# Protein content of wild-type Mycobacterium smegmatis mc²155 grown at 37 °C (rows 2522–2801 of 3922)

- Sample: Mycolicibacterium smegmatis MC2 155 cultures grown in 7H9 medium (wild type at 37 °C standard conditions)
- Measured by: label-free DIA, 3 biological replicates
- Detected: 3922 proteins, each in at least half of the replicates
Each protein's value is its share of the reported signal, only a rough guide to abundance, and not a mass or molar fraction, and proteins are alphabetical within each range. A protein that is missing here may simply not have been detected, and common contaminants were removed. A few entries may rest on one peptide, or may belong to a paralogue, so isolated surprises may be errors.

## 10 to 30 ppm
aac (Aminoglycoside 2'-N-acetyltransferase); acyP (Acylphosphatase); aftC (Alpha-(1->3)-arabinofuranosyltransferase); aldR (HTH-type transcriptional regulator AldR); atpB (ATP synthase subunit a); bioF (8-amino-7-oxononanoate synthase); bluB (Cob(II)yrinic acid a,c-diamide reductase); bsaP (Biotin synthase auxiliary protein); catA (Catechol 1,2-dioxygenase); cobF (Precorrin-6A synthase (Deacetylating)); cysT (Sulfate ABC transporter, permease protein CysT); deoC (Deoxyribose-phosphate aldolase); dinB (DNA polymerase IV); ectC (L-ectoine synthase); folB (7,8-dihydroneopterin aldolase); hypF (Carbamoyltransferase); ipdE1 (Acyl-CoA dehydrogenase IpdE1); katG1 (Catalase-peroxidase 1); lhr (Lhr helicase/ probable uracil glycosylase); lpqB (Lipoprotein LpqB); mfpA (Pentapeptide repeat protein MfpA); mfs (Triacylglyceride transporter MSMEG_3069/MSMEI_2992); modA (Molybdate ABC transporter, periplasmic molybdate-binding protein).
mprB (Signal transduction histidine-protein kinase/phosphatase MprB); mraZ (Transcriptional regulator MraZ); mscL (Large-conductance mechanosensitive channel); MSMEG_0079 (Transmembrane protein); MSMEG_0093 (Putative S-adenosyl-L-methionine-dependent methyltransferase MSMEG_0093); MSMEG_0126 (Mandelate racemase/muconate lactonizing enzyme); MSMEG_0209 (Ribonuclease inhibitor); MSMEG_0214 (L-sorbosone dehydrogenase); MSMEG_0217 (Alcohol dehydrogenase B); MSMEG_0285 (Transcriptional regulator TetR family protein); MSMEG_0296 (Transcriptional regulator, MarR family protein); MSMEG_0316 (Putative NagC regulator); MSMEG_0320 (Putative phosphotriesterase); MSMEG_0333 (Carboxyl transferase domain protein); MSMEG_0362 (Amidohydrolase 2); MSMEG_0437 (Probable queuosine precursor transporter); MSMEG_0460 (Alpha/beta hydrolase fold); MSMEG_0466 (Metallopeptidase DUF4344); MSMEG_0472 (Putative lipoprotein); MSMEG_0537 (DUF5313 domain-containing protein); MSMEG_0552 (OsmC-like protein); MSMEG_0562 (ABC transporter); MSMEG_0582 (Succinic semialdehyde dehydrogenase).
MSMEG_0613 (ER-bound oxygenase mpaB/mpaB'/Rubber oxygenase catalytic domain-containing protein); MSMEG_0670 (FAD dependent oxidoreductase); MSMEG_0686 (Oxidoreductase); MSMEG_0691 (Putative transcriptional regulatory protein); MSMEG_0708 (Transcriptional regulator, LysR family protein); MSMEG_0739 (Spou rRNA methylase family protein); MSMEG_0758 (Peptidase M50); MSMEG_0763 (Antibiotic transporter); MSMEG_0767 (Lumazine-binding protein); MSMEG_0771 (Putative oxidoreductase YqjQ); MSMEG_0778 (Putative transcriptional regulator); MSMEG_0815 (Transcriptional regulator, TetR family protein); MSMEG_0823 (Septum formation-related domain-containing protein); MSMEG_0840 (Transmembrane protein); MSMEG_0890 (HD domain protein); MSMEG_0906 (DNA-binding protein); MSMEG_0985 (Sugar transporter family protein); MSMEG_0986 (RemM protein); MSMEG_0989 (Uncharacterized protein); MSMEG_1009 (Cytochrome p450); MSMEG_1042 (Intersectin-EH binding protein Ibp1); MSMEG_1043 (GntR-family protein transcriptional regulator); MSMEG_1068 (Regulatory protein).
MSMEG_1136 (Secreted protein); MSMEG_1153 (FAD dependent oxidoreductase); MSMEG_1154 (Formyl-coenzyme A transferase); MSMEG_1171 (Low molecular weight phosphotyrosine protein phosphatase); MSMEG_1205 (Cyclopropane-fatty-acyl-phospholipid synthase 1); MSMEG_1216 (ABC-type transport system periplasmic substrate-binding protein); MSMEG_1246 (DNA phosphorothioation-associated methyltransferase); MSMEG_1291 (Putative oxidoreductase); MSMEG_1380 (Transcriptional regulator); MSMEG_1451 (Arylsulfatase); MSMEG_1481 (Putative S-adenosyl-L-methionine-dependent methyltransferase MSMEG_1481/MSMEI_1445); MSMEG_1526 (Cutinase); MSMEG_1581 (SnoaL-like domain-containing protein); MSMEG_1598 (ATP-dependent transcriptional regulator); MSMEG_1608 (Glycosyl transferase); MSMEG_1614 (Glutamine transport ATP-binding protein GlnQ); MSMEG_1629 (Uncharacterized protein); MSMEG_1666 (RNA polymerase sigma-70 factor); MSMEG_1691 (Transcriptional regulatory protein); MSMEG_1734 (Gamma-glutamylcyclotransferase); MSMEG_1745 (Transcriptional regulator); MSMEG_1746 (6-hydroxy-D-nicotine oxidase); MSMEG_1755 (Anti-sigm factor, ChrR).
MSMEG_1764 (L-lysine-epsilon aminotransferase); MSMEG_1842 (Transcriptional regulator, TetR family protein); MSMEG_1870 (ADP-ribosyltransferse); MSMEG_1894 (Short chain dehydrogenase); MSMEG_1902 (Transcriptional regulator); MSMEG_1910 (Muconate cycloisomerase); MSMEG_1921 (UPF0225 protein MSMEG_1921); MSMEG_1969 (MerR-family protein transcriptional regulator); MSMEG_1982 (Acyl-CoA synthase); MSMEG_2014 (Molybdenum import ATP-binding protein ModC); MSMEG_2068 (DUF6285 domain-containing protein); MSMEG_2127 (Uroporphyrin-III C-methyltransferase); MSMEG_2167 (Aminopeptidase, putative); MSMEG_2192 (PAS domain-containing protein); MSMEG_2246 (Mycothiol-dependent maleylpyruvate isomerase metal-binding domain-containing protein); MSMEG_2251 (Nitrate/nitrite response regulator protein); MSMEG_2252 (Flavin-type hydroxylase); MSMEG_2346 (Phytoene synthase); MSMEG_2368 (Transcriptional regulator, TetR family protein domain protein, putative); MSMEG_2433 (D-alanyl-D-alanine carboxypeptidase); MSMEG_2470 (Acyl-CoA thioesterase); MSMEG_2490 (Decarboxylase); MSMEG_2493 (Aminotransferase, class I and II family protein).
MSMEG_2506 (Carboxyvinyl-carboxyphosphonate phosphorylmutase); MSMEG_2517 (Hydrolase, alpha/beta fold family protein, putative); MSMEG_2546 (Transcriptional Regulator, GntR family protein); MSMEG_2554 (Phosphotransferase enzyme family protein); MSMEG_2585 (DUF1707 domain-containing protein); MSMEG_2592 (Alpha/beta hydrolase); MSMEG_2595 (Gamma-glutamylisopropylamide synthetase); MSMEG_2605 (Transcriptional regulator, GntR family protein); MSMEG_2620 (Glyoxalase-like domain-containing protein); MSMEG_2623 (Tat (Twin-arginine translocation) pathway signal sequence domain protein); MSMEG_2640 (3-dehydroshikimate dehydratase); MSMEG_2682 (Transcriptional regulator); MSMEG_2687 (Carveol dehydrogenase); MSMEG_2761 (Putative secreted alanine rich protein); MSMEG_2767 (Uncharacterized protein); MSMEG_2774 (Diguanylate cyclase (Ggdef) domain protein); MSMEG_2858 (Virulence factor mce family protein); MSMEG_2914 (L-idonate 5-dehydrogenase); MSMEG_2926 (Glycine betaine/carnitine/choline transport ATP-binding protein opuCA); MSMEG_2978 (ABC transporter ATP-binding protein); MSMEG_2988 (Carbon-nitrogen hydrolase family protein); MSMEG_2989 (LacI family protein transcriptional regulator); MSMEG_3014 (MmcQ/YjbR family DNA-binding protein).
MSMEG_3016 (Transglutaminase-like domain-containing protein); MSMEG_3017 (Uncharacterized protein); MSMEG_3092 (Transcriptional regulator, sugar-binding family protein); MSMEG_3115 (Regulatory protein, DeoR); MSMEG_3117 (Cytochrome aa3 controlling protein); MSMEG_3193 (Transcriptional regulator, TetR family protein); MSMEG_3196 (Transmembrane protein); MSMEG_3229 (DUF4190 domain-containing protein); MSMEG_3285 (3-isopropylmalate dehydrogenase); MSMEG_3286 (Methyltransferase); MSMEG_3297 (Transcriptional regulator, CadC); MSMEG_3397 (Acetylornithine deacetylase); MSMEG_3400 (Glutamyl-tRNA(Gln) amidotransferase subunit A); MSMEG_3408 (Zinc finger CGNR domain-containing protein); MSMEG_3443 (Uncharacterized protein); MSMEG_3488 (Transcriptional regulator, AraC family protein); MSMEG_3527 (Putative HTH-type transcriptional regulator); MSMEG_3543 (Soluble secreted antigen MPT53); MSMEG_3566 (FadD16 protein); MSMEG_3571 (Thioesterase family protein); MSMEG_3592 (Secreted protein); MSMEG_3603 (Oxidoreductase, zinc-binding dehydrogenase family protein); MSMEG_3646 (Transcriptional regulator, MerR family protein).
MSMEG_3660 (Nitroreductase family deazaflavin-dependent oxidoreductase); MSMEG_3665 (TrkA domain protein); MSMEG_3678 (Uncharacterized protein); MSMEG_3694 (Feruloyl-CoA synthetase); MSMEG_3708 (Catalase-related peroxidase); MSMEG_3759 (Putative 3-methyladenine DNA glycosylase); MSMEG_3780 (Adenylate and Guanylate cyclase catalytic domain protein); MSMEG_3784 (Transcriptional regulator, IclR family protein); MSMEG_3807 (TetR-type regulator); MSMEG_3910 (DinB-like domain-containing protein); MSMEG_3935 (Sigma 54 modulation/S30EA ribosomal protein C-terminal domain-containing protein); MSMEG_3982 (Acyl-CoA dehydrogenase); MSMEG_4007 (Oxidoreductase, 2OG-Fe(II) oxygenase family protein); MSMEG_4029 (Zinc finger CGNR domain-containing protein); MSMEG_4059 (Haloacid dehalogenase, type II); MSMEG_4110 (3-hydroxyacyl-CoA dehydrogenase); MSMEG_4119 (3-hydroxybutyryl-CoA dehydratase); MSMEG_4143 (DUF1330 domain-containing protein); MSMEG_4163 (3-oxoacyl-[acyl-carrier-protein] reductase); MSMEG_4248 (1-acylglycerol-3-phosphate O-acyltransferase); MSMEG_4249 (Uncharacterized protein); MSMEG_4297 (Diacylglycerol O-acyltransferase); MSMEG_4300 (Transcription regulator AmtR).
MSMEG_4304 (Regulatory protein); MSMEG_4322 (Uncharacterized protein); MSMEG_4333 (Transcriptional regulator, TetR family protein); MSMEG_4361 (DUF1918 domain-containing protein); MSMEG_4366 (Serine/threonine-protein kinase PknD); MSMEG_4470 (ABC transporter); MSMEG_4559 (ABC transporter, membrane spanning protein); MSMEG_4641 (Salicylate hydroxylase); MSMEG_4662 (Deoxyribose-phosphate aldolase superfamily protein); MSMEG_4708 (Putative methyltransferase); MSMEG_4745 (ErfK/YbiS/YcfS/YnhG family protein); MSMEG_4829 (Cytochrome P450); MSMEG_4853 (Peptidase, M24 family protein); MSMEG_4856 (Cytochrome P450); MSMEG_5013 (DUF2510 domain-containing protein); MSMEG_5044 (ATPase); MSMEG_5116 (DUF309 domain-containing protein); MSMEG_5118 (Nudix hydrolase); MSMEG_5174 (HTH-type transcriptional regulator MSMEG_5174/MSMEI_5040); MSMEG_5176 (Methyltransferase type 11); MSMEG_5212 (Uncharacterized protein); MSMEG_5275 (Permease of the major facilitator superfamily protein); MSMEG_5310 (SAM-dependent methyltransferase).
MSMEG_5319 (Alkyl hydroperoxide reductase AhpD); MSMEG_5376 (Peptidase); MSMEG_5402 (Dehydrogenase DhgA); MSMEG_5405 (Transcriptional regulator, ArsR family protein); MSMEG_5458 (Acetyltransferase Pat); MSMEG_5475 (Acetate operon repressor); MSMEG_5505 (DUF1707 domain-containing protein); MSMEG_5519 (Monooxygenase); MSMEG_5567 (Transcriptional regulator, TetR family protein); MSMEG_5577 (Fructokinase); MSMEG_5657 (Transcriptional regulator, LysR family protein); MSMEG_5668 (Putative transcriptional regulator); MSMEG_5678 (Glyoxalase/bleomycin resistance protein/dioxygenase); MSMEG_5693 (Transporter, major facilitator family protein); MSMEG_5697 (Integral membrane protein); MSMEG_5766 (DUF732 domain-containing protein); MSMEG_5774 (tRNA-dihydrouridine synthase); MSMEG_5849 (RelA/SpoT domain-containing protein); MSMEG_5859 (Aldehyde dehydrogenase (NAD) family protein); MSMEG_5863 (Cytochrome P450 51); MSMEG_5895 (Virulence factor mce family protein); MSMEG_5896 (Virulence factor Mce family protein); MSMEG_5906 (Putative acyl-CoA dehydrogenase).
MSMEG_5976 (Epimerase/dehydratase); MSMEG_5989 (PPE family protein); MSMEG_6026 (3-hydroxybutyrate dehydrogenase); MSMEG_6099 (Probable conserved transmembrane protein rich in alanine); MSMEG_6191 (Translation initiation inhibitor); MSMEG_6194 (Beta-lactamase related protein); MSMEG_6220 (Lipoprotein); MSMEG_6267 (Thiocyanate hydrolase gamma subunit); MSMEG_6290 (Putative DNA-binding protein); MSMEG_6314 (Haloalkane dehalogenase 1); MSMEG_6319 (Penicillin-binding protein, transpeptidase); MSMEG_6321 (Glycerol dehydratase large subunit); MSMEG_6396 (Antigen 85-C); MSMEG_6488 (Cupin domain protein); MSMEG_6489 (2,6-dihydroxypyridine hydroxylase); MSMEG_6540 (Virulence factor Mce family protein); MSMEG_6544 (Transport-associated, putative); MSMEG_6546 (Transcriptional regulatory protein); MSMEG_6555 (Transcriptional regulator, TetR family protein, putative); MSMEG_6563 (Dihydrokaempferol 4-reductase); MSMEG_6574 (Peroxynitrite isomerase 1); MSMEG_6604 (Transcriptional regulator, TetR family protein); MSMEG_6643 (DNA-binding protein).
MSMEG_6744 (Oxidoreductase FAD/NAD); MSMEG_6748 (ATPase component of ABC transporters with duplicated ATPase domains); MSMEG_6849 (LysR-family protein transcriptional regulator); MSMEG_6863 (Class II aldolase/adducin domain protein); MSMEG_6864 (Putative transcription regulator); MSMEG_6901 (DUF5318 domain-containing protein); MSMEG_6919 (Proline-rich 28 kDa antigen); mtrB (Sensor histidine kinase MtrB); nrdB (R2-like ligand binding oxidase); panB (3-methyl-2-oxobutanoate hydroxymethyltransferase); pimB (GDP-mannose-dependent alpha-(1-6)-phosphatidylinositol monomannoside mannosyltransferase); pks5 (Mycocerosic acid synthase-like polyketide synthase); pstA (Phosphate transport system permease protein PstA); rbsR (Ribose operon repressor); recC (RecBCD enzyme subunit RecC); rnhA (Ribonuclease H); rsmG (Ribosomal RNA small subunit methyltransferase G); saeC (Putative ESX-1 scaffolding and assembly protein SaeC); secG (Preprotein translocase, SecG subunit); selB (Selenocysteine-specific translation elongation factor); smpB (SsrA-binding protein); soxR (Redox-sensitive transcriptional activator SoxR); tilS (tRNA(Ile)-lysidine synthase).
vapB (Antitoxin VapB); vapC (Ribonuclease VapC); yajC (Preprotein translocase, YajC subunit); ybeY (Endoribonuclease YbeY).